Title: BT_0900 Putative tetratricopeptide repeat family protein, Bacteroides thetaiotaomicron

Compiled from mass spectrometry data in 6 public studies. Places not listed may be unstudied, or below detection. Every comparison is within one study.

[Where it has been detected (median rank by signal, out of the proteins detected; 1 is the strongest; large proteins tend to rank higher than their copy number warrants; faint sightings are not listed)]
• cultured cells (Bacteroides thetaiotaomicron with Agathobacter rectalis)	rank 42 of 2000 (1 study)
• cultured cells	rank 66 of 1900 (4 studies, 26 to 120)

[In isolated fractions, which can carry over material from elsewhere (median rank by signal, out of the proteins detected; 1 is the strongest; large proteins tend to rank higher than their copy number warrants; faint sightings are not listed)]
• cultured cells, outer membrane vesicles	rank 74 of 760 (1 study)
• cultured cells, membranes	rank 490 of 3200 (1 study)

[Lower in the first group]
• rokA deletion in ppGpp0 background vs ppGpp0 alone [whole cells of Bacteroides thetaiotaomicron VPI-5482]: 1.5× (n=6)